KATNA1 – Katanin p60 ATPase-containing subunit A1, Trypanosoma cruzi

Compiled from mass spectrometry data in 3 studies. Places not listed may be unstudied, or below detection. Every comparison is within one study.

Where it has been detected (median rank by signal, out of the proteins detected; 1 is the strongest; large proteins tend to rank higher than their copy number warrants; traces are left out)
cultured cells (Trypanosoma cruzi with Rattus norvegicus) [no. 510 of 3100 (1 study)]
cultured cells [no. 1500 of 3400 (2 studies, 1100 to 1900)]
amastigotes [no. 2000 of 4700 (1 study)]
epimastigotes [no. 4300 of 7500 (1 study)]

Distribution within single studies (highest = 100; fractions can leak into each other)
amastigotes 100, epimastigotes 31

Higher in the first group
amastigote vs epimastigote stage, in Trypanosoma cruzi CL Brener parasites: 3.1× (n=8)
metacyclic trypomastigotes vs epimastigotes, in Trypanosoma cruzi Sylvio X10 metacyclic trypomastigotes purified from culture vs Trypanosoma cruzi Sylvio X10 epimastigotes from axenic culture: 1.8× (n=4)
amastigotes vs epimastigotes, in Trypanosoma cruzi Sylvio X10 amastigotes purified from infected H9-C2 cardiomyocyte cultures vs Trypanosoma cruzi Sylvio X10 epimastigotes from axenic culture: 2.5× (n=4)
cell-derived trypomastigotes vs epimastigotes, in Trypanosoma cruzi Sylvio X10 cell culture-derived trypomastigotes from infected H9-C2 cardiomyocyte cultures vs Trypanosoma cruzi Sylvio X10 epimastigotes from axenic culture: 2.7× (n=4)